Title: Lipid changes in ventricles of male mice with cardiac dominant-negative PI3K (heterozygous) versus non-transgenic mice

Combined left and right ventricles were taken from about 20-week-old male FVB/N mice after a 6-hour fast. The test mice carry one copy of a cardiac-specific dominant-negative transgene that reduces class IA phosphoinositide 3-kinase (PI3K) activity in cardiomyocytes. Reduced cardiac PI3K signalling is linked to smaller hearts, dysfunction and greater vulnerability to cardiac stress. Lipids were quantified by targeted reversed-phase LC-MS/MS and compared with non-transgenic controls.

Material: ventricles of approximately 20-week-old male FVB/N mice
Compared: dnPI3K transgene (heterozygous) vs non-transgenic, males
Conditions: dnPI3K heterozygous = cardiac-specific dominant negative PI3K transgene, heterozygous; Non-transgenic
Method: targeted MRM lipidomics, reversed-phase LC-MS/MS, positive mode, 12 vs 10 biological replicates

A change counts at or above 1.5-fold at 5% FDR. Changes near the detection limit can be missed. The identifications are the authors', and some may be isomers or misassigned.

Of 622 compounds compared, 18 were higher and 13 lower in “dnPI3K heterozygous” than in “Non-transgenic”.

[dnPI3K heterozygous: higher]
CAR 14:1;OH: 5x, 11/12 agree; CAR 16:0;OH: 5x, 11/12 agree; CAR 16:1;OH: 4.7x, 11/12 agree; CAR 18:1;OH: 4.6x, 11/12 agree; CAR 18:0;OH: 4.6x, 11/12 agree; CAR 14:0;OH: 3.6x, 11/12 agree; Hex3Cer 18:1;O2/24:1: 2.2x, 12/12 agree; CAR 20:3: 2x, 11/12 agree; PC O-44:7: 2x, 12/12 agree; HexCer 18:2;O2/22:0: 1.9x, 12/12 agree; GM3 18:1;O2/24:0: 1.9x, 11/12 agree; GM3 18:1;O2/24:1: 1.7x, 12/12 agree; GM3 18:1;O2/22:0: 1.7x, 12/12 agree; LPC O-22:1: 1.7x, 12/12 agree; HexCer 18:1;O2/22:0: 1.6x, 12/12 agree; PC P-18:0/22:6: 1.6x, 12/12 agree; HexCer 18:1;O2/20:0: 1.6x, 11/12 agree; PE P-20:0/22:6: 1.5x, 12/12 agree.

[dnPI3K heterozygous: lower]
LPI 20:4: 2.7x, 11/12 agree; PC 42:10: 2.6x, 12/12 agree; PC P-16:0/18:1: 2x, 12/12 agree; PE O-18:1/22:6: 1.9x, 12/12 agree; PC 44:12: 1.9x, 12/12 agree; PE O-16:0/22:6: 1.8x, 12/12 agree; PC 38:6: 1.8x, 12/12 agree; FA 22:6: 1.7x, 12/12 agree; PC P-18:1/18:1: 1.7x, 12/12 agree; PE O-38:5: 1.6x, 12/12 agree; PC 18:2_20:5: 1.6x, 12/12 agree; PC 42:9: 1.5x, 12/12 agree; PE P-18:1/22:5: 1.5x, 11/12 agree.

The largest increases are in hydroxylated long-chain acylcarnitines (14:0 to 18:1 with a hydroxyl group), which rise 3.6- to 5-fold. Such acylcarnitines are intermediates of mitochondrial fatty acid beta-oxidation, and their accumulation typically points to incomplete oxidation. GM3 gangliosides and hexosylceramides are also higher, while free 22:6 fatty acid and several phospholipids containing 22:6 or other highly unsaturated chains are lower.